clic4, Chloride intracellular channel 4 in Danio rerio [Q7ZTT4]

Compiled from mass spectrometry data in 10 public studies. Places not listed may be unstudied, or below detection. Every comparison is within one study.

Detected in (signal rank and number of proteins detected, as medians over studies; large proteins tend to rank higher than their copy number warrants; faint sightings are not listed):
* ventricle | #310 of 5000 (1 study)
* atrium | #390 of 5300 (1 study)
* endothelial cells | #300 of 2000 (1 study)
* PAC2 cells | #760 of 6400 (1 study)
* heart atrium | #280 of 830 (1 study)
* heart | #340 of 1200 (1 study)
* heart ventricle | #260 of 440 (1 study)
* eye | #890 of 2700 (1 study)
* larval trunk | #1700 of 5700 (1 study)
* liver | #2000 of 5200 (1 study)
* sperm | #3000 of 4700 (1 study)